## IQD28, Protein IQ-DOMAIN 28 in Arabidopsis thaliana [Q8GZ87]

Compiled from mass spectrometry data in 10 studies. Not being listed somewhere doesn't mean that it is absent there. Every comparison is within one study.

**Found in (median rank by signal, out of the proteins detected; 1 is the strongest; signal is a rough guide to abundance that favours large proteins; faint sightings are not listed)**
root  rank 1500 of 4800 (3 studies, 1300 to 4500)
whole plant  rank 3900 of 10000 (1 study)

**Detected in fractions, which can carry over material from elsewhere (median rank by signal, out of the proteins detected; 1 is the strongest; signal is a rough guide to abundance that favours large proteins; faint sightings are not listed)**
leaf, cell wall  rank 420 of 2300 (1 study)

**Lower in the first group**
Cvi-0 vs Col-0, imbibed seeds, monosomal fraction, in seeds of Arabidopsis thaliana accession Cvi-0 vs seeds of Arabidopsis thaliana accession Col-0: 2.3-fold (n=3)
var1-1 mutant vs wild type, under cold stress at 12 °C, in whole Arabidopsis thaliana plants: 3.1-fold (n=3)
carbon starvation vs control with carbon, in atg5 knockout, in Arabidopsis thaliana plants: 1.8-fold (n=4)

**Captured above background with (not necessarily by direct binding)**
PININ-TurboID vs TurboID-YFP control, in streptavidin pull-downs from 10-day-old Arabidopsis thaliana seedlings: quantified only in PININ-TurboID (n=3)
TurboID-YFP-LTI6b pull-down vs no-bait background control, in cesa3je5, in streptavidin pull-downs from 5-day-old Arabidopsis thaliana whole seedlings: quantified only in je5 LTI6b bait (n=3)
TurboID-YFP-LTI6b pull-down vs untagged rhm1-1 background, in streptavidin pull-downs from biotin-treated rhm1-1 mutant seedlings expressing TurboID-YFP-LTI6b vs streptavidin pull-downs from biotin-treated rhm1-1 mutant seedlings without TurboID construct: quantified only in LTI6b in rhm1-1 (n=3)